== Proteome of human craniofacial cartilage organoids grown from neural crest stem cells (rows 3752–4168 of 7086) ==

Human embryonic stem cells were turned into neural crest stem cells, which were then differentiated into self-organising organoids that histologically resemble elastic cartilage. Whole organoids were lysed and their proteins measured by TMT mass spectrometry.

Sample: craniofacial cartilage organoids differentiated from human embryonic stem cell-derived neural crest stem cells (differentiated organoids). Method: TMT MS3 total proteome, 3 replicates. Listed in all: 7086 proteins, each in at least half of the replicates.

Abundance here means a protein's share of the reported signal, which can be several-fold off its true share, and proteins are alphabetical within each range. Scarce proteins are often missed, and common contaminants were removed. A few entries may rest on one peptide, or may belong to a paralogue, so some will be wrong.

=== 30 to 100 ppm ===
Gene	Protein
AAMDC	Mth938 domain-containing protein
ABHD17B	Alpha/beta hydrolase domain-containing protein 17B
ABI1	Abl interactor 1
ACAD10	Acyl-CoA dehydrogenase family member 10
ACOT2	Acyl-coenzyme A thioesterase 2, mitochondrial
ACTR8	Actin-related protein 8
ADAMTS3	A disintegrin and metalloproteinase with thrombospondin motifs 3
ADAMTSL4	ADAMTS-like protein 4
AFF4	AF4/FMR2 family member 4
AGAP3	Arf-GAP with GTPase, ANK repeat and PH domain-containing protein 3
AMPH	Amphiphysin
ANAPC2	Anaphase-promoting complex subunit 2
ANG	Angiogenin
APBB1	Amyloid beta precursor protein binding family B member 1
ARAF	Serine/threonine-protein kinase A-Raf
ARG2	Arginase-2, mitochondrial
ARHGAP28	Rho GTPase-activating protein 28
ARHGEF17	Rho guanine nucleotide exchange factor 17
ARL1	ADP-ribosylation factor-like protein 1
ARL14EP	ARL14 effector protein
ARL5B	ADP-ribosylation factor-like protein 5B
ARL6IP4	ADP-ribosylation factor-like protein 6-interacting protein 4
ARMC8	Armadillo repeat-containing protein 8
ARMC9	LisH domain-containing protein ARMC9
ARRB1	Beta-arrestin-1
ARRB2	Beta-arrestin-2
ARSD	Arylsulfatase D
ASAP1	Arf-GAP with SH3 domain, ANK repeat and PH domain-containing protein 1
ATP5F1D	ATP synthase F(1) complex subunit delta, mitochondrial
ATP5MF	ATP synthase F(0) complex subunit f, mitochondrial
ATP6V1G1	V-type proton ATPase subunit G 1
ATPAF2	ATP synthase mitochondrial F1 complex assembly factor 2
AVL9	Late secretory pathway protein AVL9 homolog
B4GAT1	Beta-1,4-glucuronyltransferase 1
BAG3	BAG family molecular chaperone regulator 3
BCAR1	Breast cancer anti-estrogen resistance protein 1
BCL10	B-cell lymphoma/leukemia 10
BCS1L	Mitochondrial chaperone BCS1
BIRC2	Baculoviral IAP repeat-containing protein 2
BRD1	Bromodomain-containing protein 1
C11orf54	Ester hydrolase C11orf54
C18orf32	UPF0729 protein C18orf32
C19orf47	Uncharacterized protein C19orf47
C1GALT1	Glycoprotein-N-acetylgalactosamine 3-beta-galactosyltransferase 1
C1orf198	Uncharacterized protein C1orf198
C2CD5	C2 domain-containing protein 5
C6orf89	Bombesin receptor-activated protein C6orf89
C8orf82	UPF0598 protein C8orf82
CAMK1	Calcium/calmodulin-dependent protein kinase type 1
CAMLG	Guided entry of tail-anchored proteins factor CAMLG
CBX8	Chromobox protein homolog 8
CC2D1B	Coiled-coil and C2 domain-containing protein 1B
CCDC127	Coiled-coil domain-containing protein 127
CCDC43	Coiled-coil domain-containing protein 43
CCDC97	Coiled-coil domain-containing protein 97
CCNH	Cyclin-H
CCPG1	Cell cycle progression protein 1
CD74	HLA class II histocompatibility antigen gamma chain
CDK16	Cyclin-dependent kinase 16
CDK6	Cyclin-dependent kinase 6
CDKN2AIP	CDKN2A-interacting protein
CDV3	Protein CDV3 homolog
CDYL	Chromodomain Y-like protein
CENPB	Major centromere autoantigen B
CENPH	Centromere protein H
CEP44	Centrosomal protein of 44 kDa
CEPT1	Choline/ethanolaminephosphotransferase 1
CFI	Complement factor I
CHAC2	Glutathione-specific gamma-glutamylcyclotransferase 2
CHSY1	Chondroitin sulfate synthase 1
CHUK	Inhibitor of nuclear factor kappa-B kinase subunit alpha
CIAO2B	Cytosolic iron-sulfur assembly component 2B
CLEC18B	C-type lectin domain family 18 member B
CLK1	Dual specificity protein kinase CLK1
CLPTM1L	Lipid scramblase CLPTM1L
CMC1	COX assembly mitochondrial protein homolog
COL11A2	Collagen alpha-2(XI) chain
COL17A1	Collagen alpha-1(XVII) chain
COMMD4	COMM domain-containing protein 4
COMMD7	COMM domain-containing protein 7
COPS5	COP9 signalosome complex subunit 5
COPZ1	Coatomer subunit zeta-1
COQ9	Ubiquinone biosynthesis protein COQ9, mitochondrial
COX7A2L	Cytochrome c oxidase subunit 7A2-like, mitochondrial
CRLF3	Cytokine receptor-like factor 3
CRTAC1	Cartilage acidic protein 1
CSTF1	Cleavage stimulation factor subunit 1
CTH	Cystathionine gamma-lyase
CTTNBP2NL	CTTNBP2 N-terminal-like protein
CXorf38	Uncharacterized protein CXorf38
CYB5R4	Cytochrome b5 reductase 4
CYRIA	CYFIP-related Rac1 interactor A
DCP2	m7GpppN-mRNA hydrolase
DDRGK1	DDRGK domain-containing protein 1
DDX19A	ATP-dependent RNA helicase DDX19A
DDX51	ATP-dependent RNA helicase DDX51
DERA	Deoxyribose-phosphate aldolase
DHODH	Dihydroorotate dehydrogenase (quinone), mitochondrial
DLG5	Disks large homolog 5
DNAJC16	DnaJ homolog subfamily C member 16
DNAJC17	DnaJ homolog subfamily C member 17
DOCK4	Dedicator of cytokinesis protein 4
DPM1	Dolichol-phosphate mannosyltransferase subunit 1
DTNA	Dystrobrevin alpha
DUS3L	tRNA-dihydrouridine(47) synthase [NAD(P)(+)]-like
EDNRB	Endothelin receptor type B
EGFR	Epidermal growth factor receptor
EIF1AX	Eukaryotic translation initiation factor 1A, X-chromosomal
ELAVL3	ELAV-like protein 3
ELP2	Elongator complex protein 2
ELP3	Elongator complex protein 3
EMG1	Ribosomal RNA small subunit methyltransferase NEP1
EML1	Echinoderm microtubule-associated protein-like 1
EPHA2	Ephrin type-A receptor 2
EPHA4	Ephrin type-A receptor 4
ERG28	Ergosterol biosynthetic protein 28 homolog
ESS2	Splicing factor ESS-2 homolog
ETV6	Transcription factor ETV6
EXOC6	Exocyst complex component 6
EXOSC5	Exosome complex component RRP46
EXOSC7	Exosome complex component RRP42
FADS1	Acyl-CoA (8-3)-desaturase
FAM120B	Constitutive coactivator of peroxisome proliferator-activated receptor gamma
FAM20A	Pseudokinase FAM20A
FANCD2	Fanconi anemia group D2 protein
FBXL12	F-box/LRR-repeat protein 12
FBXL18	F-box/LRR-repeat protein 18
FCSK	L-fucose kinase
FLAD1	FAD synthase
FOXP4	Forkhead box protein P4
FOXRED1	FAD-dependent oxidoreductase domain-containing protein 1
FREM1	FRAS1-related extracellular matrix protein 1
FUNDC2	FUN14 domain-containing protein 2
GABARAPL1	Gamma-aminobutyric acid receptor-associated protein-like 1
GALNT1	Polypeptide N-acetylgalactosaminyltransferase 1
GATD1	Glutamine amidotransferase-like class 1 domain-containing protein 1
GCA	Grancalcin
GCAT	2-amino-3-ketobutyrate coenzyme A ligase, mitochondrial
GCC2	GRIP and coiled-coil domain-containing protein 2
GEM	GTP-binding protein GEM
GNAQ	Guanine nucleotide-binding protein G(q) subunit alpha
GNG2	Guanine nucleotide-binding protein G(I)/G(S)/G(O) subunit gamma-2
GNL3L	Guanine nucleotide-binding protein-like 3-like protein
GPAT4	Glycerol-3-phosphate acyltransferase 4
GPC3	Glypican-3
GPCPD1	Glycerophosphocholine phosphodiesterase GPCPD1
GPR180	Integral membrane protein GPR180
GPS2	G protein pathway suppressor 2
GRB10	Growth factor receptor-bound protein 10
GTPBP1	GTP-binding protein 1
GUCY1B1	Guanylate cyclase soluble subunit beta-1
HAUS2	HAUS augmin-like complex subunit 2
HCFC2	Host cell factor 2
HIF1AN	Hypoxia-inducible factor 1-alpha inhibitor
HIKESHI	Protein Hikeshi
HOMER3	Homer protein homolog 3
HPS3	BLOC-2 complex member HPS3
HSF1	Heat shock factor protein 1
HSPBP1	Hsp70-binding protein 1
IFT74	Intraflagellar transport protein 74 homolog
IGSF3	Immunoglobulin superfamily member 3
IMP4	U3 small nucleolar ribonucleoprotein protein IMP4
INTS14	Integrator complex subunit 14
INTS15	Integrator complex subunit 15
INTS7	Integrator complex subunit 7
INTS9	Integrator complex subunit 9
KBTBD11	Kelch repeat and BTB domain-containing protein 11
KCTD5	BTB/POZ domain-containing protein KCTD5
KDM2A	Lysine-specific demethylase 2A
KDM5B	Lysine-specific demethylase 5B
KIAA2013	Uncharacterized protein KIAA2013
KIF21B	Kinesin-like protein KIF21B
KRI1	Protein KRI1 homolog
LAMA1	Laminin subunit alpha-1
LAMA2	Laminin subunit alpha-2
LRRC8A	Volume-regulated anion channel subunit LRRC8A
LSM4	U6 snRNA-associated Sm-like protein LSm4
LYRM2	LYR motif-containing protein 2
LYRM4	LYR motif-containing protein 4
MACROD1	ADP-ribose glycohydrolase MACROD1
MAD2L2	Mitotic spindle assembly checkpoint protein MAD2B
MAGED4	Melanoma-associated antigen D4
MALT1	Mucosa-associated lymphoid tissue lymphoma translocation protein 1
MAN1A2	Mannosyl-oligosaccharide 1,2-alpha-mannosidase IB
MAN1C1	Mannosyl-oligosaccharide 1,2-alpha-mannosidase IC
MAP3K4	Mitogen-activated protein kinase kinase kinase 4
MARCHF5	E3 ubiquitin-protein ligase MARCHF5
MBD3	Methyl-CpG-binding domain protein 3
MCAT	Malonyl-CoA-acyl carrier protein transacylase, mitochondrial
MCM3AP	Germinal-center associated nuclear protein
MDP1	Magnesium-dependent phosphatase 1
MED12	Mediator of RNA polymerase II transcription subunit 12
MED8	Mediator of RNA polymerase II transcription subunit 8
MEGF10	Multiple epidermal growth factor-like domains protein 10
METRNL	Meteorin-like protein
METTL9	Protein-L-histidine N-pros-methyltransferase
MIF	Macrophage migration inhibitory factor
MLST8	Target of rapamycin complex subunit LST8
MMGT1	ER membrane protein complex subunit 5
MPDU1	Mannose-P-dolichol utilization defect 1 protein
MRPL13	Large ribosomal subunit protein uL13m
MRPL22	Large ribosomal subunit protein uL22m
MRPL33	Large ribosomal subunit protein bL33m
MRPL53	Large ribosomal subunit protein mL53
MRPL57	Large ribosomal subunit protein mL63
MSRB2	Methionine-R-sulfoxide reductase B2, mitochondrial
MTMR1	Phosphatidylinositol-3-phosphate phosphatase MTMR1
MTMR9	Myotubularin-related protein 9
MZT1	Mitotic-spindle organizing protein 1
NBN	Nibrin
NCOR2	Nuclear receptor corepressor 2
NDRG4	Protein NDRG4
NDUFAF1	Complex I intermediate-associated protein 30, mitochondrial
NDUFAF5	Arginine-hydroxylase NDUFAF5, mitochondrial
NDUFS6	NADH dehydrogenase [ubiquinone] iron-sulfur protein 6, mitochondrial
NEBL	Nebulette
NECTIN2	Nectin-2
NEK3	Serine/threonine-protein kinase Nek3
NF2	Merlin
NFAT5	Nuclear factor of activated T-cells 5
NFKB2	Nuclear factor NF-kappa-B p100 subunit
NFKBIB	NF-kappa-B inhibitor beta
NFKBIE	NF-kappa-B inhibitor epsilon
NFU1	NFU1 iron-sulfur cluster scaffold homolog, mitochondrial
NINJ2	Ninjurin-2
NKIRAS2	NF-kappa-B inhibitor-interacting Ras-like protein 2
NLGN3	Neuroligin-3
NME3	Nucleoside diphosphate kinase 3
NMNAT1	Nicotinamide/nicotinic acid mononucleotide adenylyltransferase 1
NOCT	Nocturnin
NOL10	Nucleolar protein 10
NOL8	Nucleolar protein 8
NOP9	Nucleolar protein 9
NOTCH1	Neurogenic locus notch homolog protein 1
NPRL2	GATOR1 complex protein NPRL2
NPTX2	Neuronal pentraxin-2
NSD3	Histone-lysine N-methyltransferase NSD3
NT5DC2	5'-nucleotidase domain-containing protein 2
NUDT1	Oxidized purine nucleoside triphosphate hydrolase
NUDT15	Nucleotide triphosphate diphosphatase NUDT15
ORC4	Origin recognition complex subunit 4
ORMDL1	ORM1-like protein 1
OTUD6B	Deubiquitinase OTUD6B
OVCA2	Esterase OVCA2
PAIP1	Polyadenylate-binding protein-interacting protein 1
PARL	Presenilin-associated rhomboid-like protein, mitochondrial
PATL1	Protein PAT1 homolog 1
PAXBP1	PAX3- and PAX7-binding protein 1
PCOLCE2	Procollagen C-endopeptidase enhancer 2
PDCD10	Programmed cell death protein 10
PDE12	2',5'-phosphodiesterase 12
PDE4DIP	Myomegalin
PEAK1	Inactive tyrosine-protein kinase PEAK1
PEX19	Peroxisomal biogenesis factor 19
PFDN4	Prefoldin subunit 4
PGGT1B	Geranylgeranyl transferase type-1 subunit beta
PIKFYVE	1-phosphatidylinositol 3-phosphate 5-kinase
PIP4K2A	Phosphatidylinositol 5-phosphate 4-kinase type-2 alpha
PIP5K1A	Phosphatidylinositol 4-phosphate 5-kinase type-1 alpha
PITPNM1	Membrane-associated phosphatidylinositol transfer protein 1
PKNOX1	Homeobox protein PKNOX1
PLCB1	1-phosphatidylinositol 4,5-bisphosphate phosphodiesterase beta-1
PLEKHF2	Pleckstrin homology domain-containing family F member 2
PLXNA2	Plexin-A2
PLXNB1	Plexin-B1
PMM2	Phosphomannomutase 2
PNPLA2	Patatin-like phospholipase domain-containing protein 2
POLI	DNA polymerase iota
POLR1B	DNA-directed RNA polymerase I subunit RPA2
POLR1C	DNA-directed RNA polymerases I and III subunit RPAC1
PPAN	Suppressor of SWI4 1 homolog
PPIL2	RING-type E3 ubiquitin-protein ligase PPIL2
PPP1CA	Serine/threonine-protein phosphatase PP1-alpha catalytic subunit
PPP1R26	Protein phosphatase 1 regulatory subunit 26
PPP1R37	Protein phosphatase 1 regulatory subunit 37
PPP6R1	Serine/threonine-protein phosphatase 6 regulatory subunit 1
PPP6R2	Serine/threonine-protein phosphatase 6 regulatory subunit 2
PRKD1	Serine/threonine-protein kinase D1
PROS1	Vitamin K-dependent protein S
PRPF39	Pre-mRNA-processing factor 39
PRSS12	Neurotrypsin
PRSS35	Inactive serine protease 35
PSMG2	Proteasome assembly chaperone 2
PSMG3	Proteasome assembly chaperone 3
PSTPIP2	Proline-serine-threonine phosphatase-interacting protein 2
PTDSS1	Phosphatidylserine synthase 1
PTGS2	Prostaglandin G/H synthase 2
PTPMT1	Phosphatidylglycerophosphatase and protein-tyrosine phosphatase 1
PTPRF	Receptor-type tyrosine-protein phosphatase F
QTRT1	Queuine tRNA-ribosyltransferase catalytic subunit 1
RAD21	Double-strand-break repair protein rad21 homolog
RALGAPA2	Ral GTPase-activating protein subunit alpha-2
RALGPS2	Ras-specific guanine nucleotide-releasing factor RalGPS2
RBBP5	Retinoblastoma-binding protein 5
RBM19	Probable RNA-binding protein 19
RCN3	Reticulocalbin-3
REEP3	Receptor expression-enhancing protein 3
RHOJ	Rho-related GTP-binding protein RhoJ
RIC8B	Chaperone Ric-8B
RICTOR	Rapamycin-insensitive companion of mTOR
RING1	E3 ubiquitin-protein ligase RING1
RIPK1	Receptor-interacting serine/threonine-protein kinase 1
RMDN3	Regulator of microtubule dynamics protein 3
RNASEH1	Ribonuclease H1
RNASEH2A	Ribonuclease H2 subunit A
RNF114	E3 ubiquitin-protein ligase RNF114
RNF121	E3 ubiquitin ligase RNF121
RNF126	E3 ubiquitin-protein ligase RNF126
RNF14	E3 ubiquitin-protein ligase RNF14
RPRD1B	Regulation of nuclear pre-mRNA domain-containing protein 1B
SCARB1	Scavenger receptor class B member 1
SDE2	Splicing regulator SDE2
SDHD	Succinate dehydrogenase [ubiquinone] cytochrome b small subunit, mitochondrial
SELENOW	Selenoprotein W
SENP1	Sentrin-specific protease 1
SERINC5	Serine incorporator 5
SERPINB1	Leukocyte elastase inhibitor
SEZ6L	Seizure 6-like protein
SFSWAP	Splicing factor, suppressor of white-apricot homolog
SFXN5	Sideroflexin-5
SGCB	Beta-sarcoglycan
SGCE	Epsilon-sarcoglycan
SH3BP4	SH3 domain-binding protein 4
SIRT5	NAD-dependent protein deacylase sirtuin-5, mitochondrial
SLC20A2	Sodium-dependent phosphate transporter 2
SLC25A14	Brain mitochondrial carrier protein 1
SLC25A15	Mitochondrial ornithine transporter 1
SLC25A19	Mitochondrial thiamine pyrophosphate carrier
SLC30A1	Proton-coupled zinc antiporter SLC30A1
SLC30A5	Proton-coupled zinc antiporter SLC30A5
SLC30A6	Zinc transporter 6
SLC35A1	CMP-sialic acid transporter
SLC35E1	Solute carrier family 35 member E1
SLC38A1	Sodium-coupled neutral amino acid symporter 1
SLC39A10	Zinc transporter ZIP10
SLC39A11	Zinc transporter ZIP11
SLIT3	Slit homolog 3 protein
SMAD1	Mothers against decapentaplegic homolog 1
SMG6	Telomerase-binding protein EST1A
SMPD4	Sphingomyelin phosphodiesterase 4
SNED1	Sushi, nidogen and EGF-like domain-containing protein 1
SNTA1	Alpha-1-syntrophin
SNX11	Sorting nexin-11
SNX33	Sorting nexin-33
SPATA20	Spermatogenesis-associated protein 20
SPG11	Spatacsin
SPHK2	Sphingosine kinase 2
SPTLC2	Serine palmitoyltransferase 2
SPTY2D1	Protein SPT2 homolog
SRSF9	Serine/arginine-rich splicing factor 9
ST3GAL4	CMP-N-acetylneuraminate-beta-galactosamide-alpha-2,3-sialyltransferase 4
STARD10	START domain-containing protein 10
STAT2	Signal transducer and activator of transcription 2
STIM1	Stromal interaction molecule 1
SYNE3	Nesprin-3
SYNRG	Synergin gamma
TAF5	Transcription initiation factor TFIID subunit 5
TAMM41	Phosphatidate cytidylyltransferase, mitochondrial
TBC1D2B	TBC1 domain family member 2B
TCEAL1	Transcription elongation factor A protein-like 1
TEAD1	Transcriptional enhancer factor TEF-1
TGFBR3	Transforming growth factor beta receptor type 3
TLCD3A	TLC domain-containing protein 3A
TM9SF1	Transmembrane 9 superfamily member 1
TMEM126A	Transmembrane protein 126A
TMEM131	Transmembrane protein 131
TNFRSF11B	Tumor necrosis factor receptor superfamily member 11B
TPPP	Tubulin polymerization-promoting protein
TRAFD1	TRAF-type zinc finger domain-containing protein 1
TRAPPC5	Trafficking protein particle complex subunit 5
TRAPPC6B	Trafficking protein particle complex subunit 6B
TRAPPC9	Trafficking protein particle complex subunit 9
TRIM16	Tripartite motif-containing protein 16
TRIM46	Tripartite motif-containing protein 46
TRMT1L	tRNA (guanine(27)-N(2))-dimethyltransferase
TRNAU1AP	tRNA selenocysteine 1-associated protein 1
TTC19	Tetratricopeptide repeat protein 19, mitochondrial
TTC33	Tetratricopeptide repeat protein 33
TTC7B	Tetratricopeptide repeat protein 7B
TTYH1	Protein tweety homolog 1
TUBB4A	Tubulin beta-4A chain
TUBGCP5	Gamma-tubulin complex component 5
TUSC3	Dolichyl-diphosphooligosaccharide--protein glycosyltransferase subunit TUSC3
UBE2L6	Ubiquitin/ISG15-conjugating enzyme E2 L6
UBN1	Ubinuclein-1
UBR2	E3 ubiquitin-protein ligase UBR2
UNC119B	Protein unc-119 homolog B
UNC13C	Protein unc-13 homolog C
UNC5B	Netrin receptor UNC5B
UQCC1	Ubiquinol-cytochrome c reductase complex assembly factor 1
USF2	Upstream stimulatory factor 2
USP1	Ubiquitin carboxyl-terminal hydrolase 1
UTP18	U3 small nucleolar RNA-associated protein 18 homolog
UTP4	U3 small nucleolar RNA-associated protein 4 homolog
VASP	Vasodilator-stimulated phosphoprotein
VAV3	Guanine nucleotide exchange factor VAV3
VMA12	Vacuolar ATPase assembly protein VMA12
VPS13D	Intermembrane lipid transfer protein VPS13D
VPS37A	Vacuolar protein sorting-associated protein 37A
VPS52	Vacuolar protein sorting-associated protein 52 homolog
VPS53	Vacuolar protein sorting-associated protein 53 homolog
VSTM2L	V-set and transmembrane domain-containing protein 2-like protein
WDR91	WD repeat-containing protein 91
WNK3	Serine/threonine-protein kinase WNK3
WNT3A	Protein Wnt-3a
WNT4	Protein Wnt-4
WWOX	WW domain-containing oxidoreductase
XPA	DNA repair protein complementing XP-A cells
XPR1	Solute carrier family 53 member 1
YRDC	Threonylcarbamoyl-AMP synthase
ZDHHC13	Palmitoyltransferase ZDHHC13
ZDHHC17	Palmitoyltransferase ZDHHC17
ZFYVE16	Zinc finger FYVE domain-containing protein 16
ZNF143	Zinc finger protein 143
ZNF225	Zinc finger protein 225
ZNF330	Zinc finger protein 330
ZNF451	E3 SUMO-protein ligase ZNF451